**3-Methylaspartic acid**

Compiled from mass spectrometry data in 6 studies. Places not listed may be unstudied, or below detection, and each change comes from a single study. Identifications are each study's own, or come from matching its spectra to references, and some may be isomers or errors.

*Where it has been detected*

• mother bulb (Corydalis yanhusuo): 1 study
• son bulb (Corydalis yanhusuo): 1 study
• fruit (Eriobotrya japonica): 1 study
• feces (Homo sapiens): 1 study
• blood plasma (Mus musculus): 1 study
• fruit (Prunus armeniaca): 1 study

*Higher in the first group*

• plasma of 11-week-old male C57BL/6J mice | 7 days hindlimb immobilization vs control | 1.7x (n=4)

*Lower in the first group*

• phloem of green ash (Fraxinus pennsylvanica) trees infested by emerald ash borer, sampled in a natural forest | infested gallery phloem vs adjacent uninfested phloem | 4x (n=4)